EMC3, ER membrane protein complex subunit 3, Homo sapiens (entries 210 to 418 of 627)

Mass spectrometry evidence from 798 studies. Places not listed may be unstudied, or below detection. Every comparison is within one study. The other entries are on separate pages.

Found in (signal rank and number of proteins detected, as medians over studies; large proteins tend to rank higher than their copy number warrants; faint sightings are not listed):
diffuse intrinsic pontine glioma cells: #2000 of 3300 (1 study)
LS174T cells: #2600 of 6000 (1 study)
pancreatic tumor epithelium: #1900 of 3200 (1 study)
HFFF-TERT fibroblasts (Homo sapiens with human cytomegalovirus): #2600 of 5800 (1 study)
D283 Med cells: #3300 of 9600 (1 study)
JSQ-3 cells: #2000 of 3300 (1 study)
lung adenocarcinoma cells: #2900 of 7100 (2 studies, 1800 to 3900)
3D bone model: #2000 of 3300 (1 study)
T-ALL cells: #3000 of 7500 (1 study)
T47D cells: #2100 of 3800 (5 studies, 1600 to 4200)
iPSC-derived cardioids: #2300 of 4600 (1 study)
HFF-1 cells: #2500 of 5400 (3 studies, 1700 to 2700)
intestinal epithelial cell monolayers: #2600 of 5500 (1 study)
SCC61 cells: #2000 of 3300 (1 study)
K562 cells: #2800 of 6500 (14 studies, middle half 2700 to 3400)
mobilized peripheral blood CD34+ cells: #3200 of 8300 (1 study)
HepAD38 cells: #2300 of 4400 (1 study)
THP-1 cells: #2700 of 6000 (7 studies, 2000 to 3900)
TIG-3 cells: #2900 of 6700 (1 study)
limbal epithelial stem cells: #2200 of 4100 (1 study)
cortical organoids: #2500 of 4900 (3 studies, 2300 to 3600)
HEK293 Flp-In cells: #3200 of 8400 (1 study)
ileum: #2100 of 3500 (1 study)
HFFF-TERT fibroblasts (Homo sapiens with Vaccinia virus): #2900 of 6900 (2 studies, 2400 to 3500)
monocytes (Homo sapiens with Zika virus): #1900 of 2800 (1 study)
pancreatic cancer cells: #2700 of 5900 (2 studies, 2200 to 3200)
neurons: #2700 of 5800 (1 study)
A549-hACE2 cells: #2900 of 6700 (1 study)
Huh7 cells: #3000 of 7400 (9 studies, middle half 2700 to 3400)
podocytes: #1900 of 2900 (1 study)
skin fibroblasts: #2400 of 4500 (5 studies, 1400 to 4700)
HFFF2 cells (Homo sapiens with Human betaherpesvirus 5): #2900 of 6800 (1 study)
LPS141 cells: #2900 of 6600 (1 study)
placental villi: #2000 of 3200 (1 study)
EA.hy926 cells: #3200 of 7900 (2 studies, 2600 to 3800)
mesenchymal stem cells: #2500 of 5100 (4 studies, 980 to 4300)
embryonic stem cells: #3000 of 7200 (5 studies, 2500 to 4100)
pancreatic islets: #2700 of 5800 (2 studies, 2500 to 3000)
iPSC-derived midbrain dopaminergic neurons: #2900 of 6800 (2 studies, 2900 to 3000)
naive pluripotent stem cells: #2300 of 4300 (1 study)
MIA PaCa-2 cells: #2900 of 6500 (6 studies, 2400 to 3400)
placental villi (Homo sapiens with Zika virus): #2000 of 3200 (1 study)
MDA-MB-415 cells: #2300 of 4000 (1 study)
iPSC-derived microglia: #2900 of 6700 (2 studies, 2200 to 3600)
skin organoid epidermis: #3000 of 7100 (1 study)
OMM2.3 cells: #2100 of 3300 (1 study)
iPSC-derived cortical neurons: #2700 of 5500 (2 studies, 1500 to 3800)
SK-N-BE(2) cells: #2900 of 6600 (2 studies, 2000 to 3800)
SK-MEL-28 cells: #3800 of 11000 (1 study)
HFFF-TERT fibroblasts: #3000 of 6900 (2 studies, 2500 to 3500)
cytotrophoblast progenitor cells: #2000 of 2900 (1 study)
JJN-3 cells: #3300 of 8400 (1 study)
muscle-tendon tissue: #2000 of 3000 (1 study)
LUHMES cells: #2500 of 4700 (2 studies, 2200 to 2800)
Ewing sarcoma xenograft tumors (Homo sapiens with Mus musculus): #2700 of 5600 (1 study)
A549-hACE2 cells (Homo sapiens with Severe acute respiratory syndrome coronavirus 2): #3000 of 6700 (1 study)
SH-SY5Y cells: #3200 of 7500 (11 studies, middle half 2400 to 4600)
trophoblast stem cells: #2600 of 5200 (2 studies, 2600 to 2700)
SF188 cells: #1900 of 2800 (1 study)
urothelial tumor cells: #2200 of 3700 (1 study)
thoracic aorta: #3000 of 6800 (1 study)
NCI-H1650 cells: #2100 of 3300 (1 study)
IMR-32 cells: #2100 of 3200 (1 study)
embryoid bodies: #2500 of 4700 (1 study)
glioblastoma cells: #3100 of 7200 (3 studies, 2500 to 3500)
neural stem cells: #3400 of 8400 (2 studies, 3100 to 3700)
gingival fibroblasts (Homo sapiens with Human alphaherpesvirus 1): #2700 of 5200 (1 study)
1BR3-hTERT cells: #3200 of 7400 (1 study)
umbilical vein endothelial cells: #2800 of 5600 (2 studies, 2600 to 2900)
cultured breast cell line: #3100 of 6900 (1 study)
temporal artery: #2400 of 4200 (1 study)
keratinocytes: #2400 of 4100 (4 studies, 1800 to 2700)
dermal lymphatic endothelial cells: #2500 of 4600 (1 study)
Huh7 cells (Homo sapiens with MERS coronavirus): #3100 of 6900 (1 study)
induced hepatocytes: #2800 of 5900 (1 study)
gastric cancer cell lines: #3200 of 7500 (1 study)
RKO cells: #2800 of 5600 (4 studies, 2300 to 3300)
HEL cells: #2800 of 5500 (1 study)
U251 cells: #2800 of 5400 (1 study)
BT-549 cells: #3200 of 7200 (2 studies, 2500 to 3800)
A549 cells (Homo sapiens with Human adenovirus C serotype 5): #2800 of 5600 (1 study)
esophagus: #2900 of 5900 (2 studies, 1800 to 4000)
stratum corneum: #2200 of 3500 (1 study)
T cells: #2600 of 4900 (2 studies, 2300 to 2900)
22Rv1 cells: #2900 of 6000 (3 studies, 1300 to 2900)
HCC1937 cells: #2400 of 4100 (1 study)
HK-2 cells: #2600 of 4600 (2 studies, 2200 to 3000)
1321N1 cells: #4000 of 11000 (1 study)
SK-MEL-239 cells: #2600 of 4700 (1 study)
SNU-387 cells: #3000 of 6300 (2 studies, 2900 to 3200)
LNCaP AI cells: #3200 of 6700 (1 study)
enteroids: #3100 of 6300 (1 study)
HCCLM3 cells: #2900 of 5800 (1 study)
HUVEC-CS cells: #3000 of 5900 (1 study)
heart: #2500 of 4300 (2 studies, 2300 to 2700)
frontal cortex: #2500 of 4100 (1 study)
hepatocytes: #2700 of 4800 (4 studies, 2100 to 2800)
pheochromocytoma cells: #2300 of 3600 (1 study)
adrenal gland: #3200 of 6900 (2 studies, 2300 to 4200)
MCF7 and T47D cells: #3400 of 7400 (1 study)
DKFZ-BT66 cells: #3000 of 5700 (1 study)
RPMI-8226 cells: #3100 of 6200 (2 studies, 3000 to 3100)
pancreatic neuroendocrine neoplasm: #3300 of 7000 (1 study)
double-positive cells: #3000 of 5800 (1 study)
kidney tubular epithelial cells: #3800 of 9200 (1 study)
colon mucosa: #2800 of 4900 (1 study)
brain microvascular endothelial cells: #2700 of 4900 (5 studies, 2300 to 2900)
MOLM-13 cells: #3400 of 7600 (2 studies, 2900 to 3900)
cardiac microtissue: #2300 of 3300 (1 study)
OCI-AML3 cells: #2500 of 4100 (1 study)
Caco-2 cells: #3000 of 5800 (2 studies, 2000 to 4000)
SW480 cells: #3500 of 7900 (5 studies, 2700 to 4800)
HPAC cells: #3100 of 6100 (1 study)
synovial fibroblasts: #3100 of 6000 (1 study)
MOLT-4 cells: #3100 of 6100 (1 study)
telencephalic organoids: #3100 of 5900 (1 study)
trophectoderm-like cells: #3700 of 8600 (1 study)
intracellular in epithelial cells (Pseudomonas aeruginosa with Homo sapiens): #2600 of 4200 (1 study)
Huh7 cells (Homo sapiens with SARS coronavirus): #3200 of 6500 (1 study)
T24 cells: #3100 of 5700 (3 studies, 1900 to 3400)
HL-60 cells: #3000 of 5700 (1 study)
high-grade glioma: #2700 of 4600 (1 study)
peripheral blood leukemia cells: #3000 of 5600 (3 studies, 2800 to 3500)
neural progenitor cells: #3500 of 7300 (3 studies, 2000 to 4600)
lung microvascular endothelial cells: #2700 of 4600 (1 study)
endothelial cells: #2700 of 4300 (1 study)
Huh7 cells (Homo sapiens with Severe acute respiratory syndrome coronavirus 2): #3500 of 7600 (1 study)
NCI-H1568 cells: #3400 of 7200 (1 study)
mature monocyte-derived dendritic cells (Homo sapiens with human herpesvirus 1): #2500 of 3800 (1 study)
A-498 cells: #3500 of 7400 (1 study)
meibomian gland carcinoma cells: #2500 of 3800 (1 study)
teratoma: #2400 of 3400 (1 study)
COR-L24 cells: #3800 of 8500 (1 study)
OV81.2 cells: #3500 of 7200 (1 study)
craniopharyngioma: #2500 of 3600 (1 study)
mature monocyte-derived dendritic cells: #2500 of 3800 (1 study)
SNU-423 cells: #3400 of 6600 (1 study)
hTERT RPE-1 cells: #3600 of 7800 (2 studies, 3400 to 3900)
A375 cells: #3200 of 6000 (11 studies, middle half 2600 to 3600)
lung: #3500 of 7300 (4 studies, 2200 to 5500)
iPSC-derived neuronal cells: #3600 of 7600 (1 study)
anterior lens capsule: #3100 of 5500 (1 study)
mature monocyte-derived dendritic cells (Homo sapiens with human herpesvirus 2): #2600 of 3800 (1 study)
occipital artery: #2700 of 4200 (1 study)
monocyte-derived mature dendritic cells: #2600 of 3900 (1 study)
ChiPS4 cells: #2600 of 3900 (1 study)
Jurkat cells: #3400 of 6700 (12 studies, middle half 2600 to 4200)
HFFF2 cells: #3400 of 6700 (1 study)
BT40 cells: #2800 of 4600 (1 study)
MDA-MB-231 cells: #2900 of 4900 (22 studies, middle half 2400 to 3600)
ovarian tumor: #3600 of 7300 (3 studies, 3400 to 4400)
Hep3B2.1-7 cells: #3400 of 6600 (1 study)
liver: #2900 of 4900 (7 studies, 760 to 4400)
MDA-MB-468 cells: #3400 of 6700 (3 studies, 1900 to 4400)
T2 cells: #2900 of 4700 (1 study)
pancreatic stellate cells: #2800 of 4200 (1 study)
UM-UC-3 cells: #2700 of 4100 (2 studies, 2000 to 3500)
peripheral blood AML blasts: #3200 of 5500 (1 study)
LM2 cells: #3600 of 7400 (1 study)
retinal pigment epithelium: #3600 of 7100 (1 study)
blood neutrophils: #3000 of 5000 (1 study)
cerebral organoids: #3500 of 6800 (5 studies, 1000 to 3900)
acute myeloid leukemia cells: #2800 of 4300 (1 study)
Caco-2 cells (Homo sapiens with Severe acute respiratory syndrome coronavirus 2): #3400 of 6300 (2 studies, 2900 to 3900)
Huh7 xenograft tumor (Homo sapiens with Mus musculus): #2900 of 4400 (1 study)
substantia nigra: #3100 of 5000 (2 studies, 2900 to 3300)
differentiated neural progenitor cells: #3300 of 5900 (1 study)
heart left ventricle: #3600 of 6800 (2 studies, 2700 to 4400)
SUM159PT cells: #3200 of 5500 (3 studies, 2000 to 3300)
MelJuSo cells: #3500 of 6700 (1 study)
breast tumor: #3000 of 4600 (3 studies, 2500 to 3200)
foreskin fibroblasts: #3000 of 4800 (1 study)
ML-2 cells: #3300 of 5800 (1 study)
granulosa cells: #3000 of 4600 (1 study)
TEX cells: #3600 of 6800 (1 study)
Merkel cell carcinoma xenograft tumor (Homo sapiens with Mus musculus): #4500 of 11000 (1 study)
breast: #3700 of 7300 (1 study)
NT2-D1 cells: #3000 of 4800 (1 study)
intermediate monocytes: #2800 of 4100 (1 study)
A549-ACE2 cells: #3300 of 5700 (3 studies, 3000 to 3400)
SW1990 cells: #3700 of 7000 (1 study)
iPSC-derived cardiomyocyte differentiation culture: #2900 of 4400 (1 study)
prefrontal cortex: #4100 of 8500 (1 study)
iPSC-derived midbrain progenitor cells: #3600 of 6700 (1 study)
VL-17A cells: #3500 of 6100 (1 study)
LM3 cells: #3200 of 5300 (1 study)
kidney organoids: #2900 of 4200 (1 study)
patient-derived glioblastoma cells: #2800 of 4100 (1 study)
KMS-34 cells: #3000 of 4700 (1 study)
N/TERT keratinocytes: #3100 of 4700 (1 study)
cardiac organoids: #3200 of 5000 (2 studies, 2200 to 4100)
coronary artery endothelial cells: #3100 of 4800 (1 study)
ERα-CALUX cells: #3100 of 4700 (1 study)
GP2d cells: #3500 of 6200 (1 study)
293T cells: #3900 of 7600 (1 study)
A549-ACE2 cells (Homo sapiens with Severe acute respiratory syndrome coronavirus 2): #3400 of 5700 (3 studies, 3200 to 3600)
SaOS-2 cells: #3800 of 7000 (1 study)
BEAS-2B cells: #3300 of 5200 (2 studies, 1600 to 4900)
OCI-AML2 cells: #3000 of 4400 (1 study)
kidney: #3300 of 5400 (2 studies, 2500 to 4100)
tonsil: #3200 of 5000 (1 study)
interventricular septum: #3300 of 5400 (1 study)
NCI-H1975 cells: #4000 of 7900 (1 study)
KM12L4a cells: #3400 of 5600 (1 study)
293T cells (Homo sapiens with Severe acute respiratory syndrome coronavirus 2): #4000 of 7600 (1 study)
Panc-1 cells: #3700 of 6600 (5 studies, 2100 to 4000)
ARPE-19 cells: #4200 of 8300 (1 study)
SKOV3-IP1 cells: #3700 of 6300 (1 study)
U937 cells: #3700 of 6400 (3 studies, 2900 to 3800)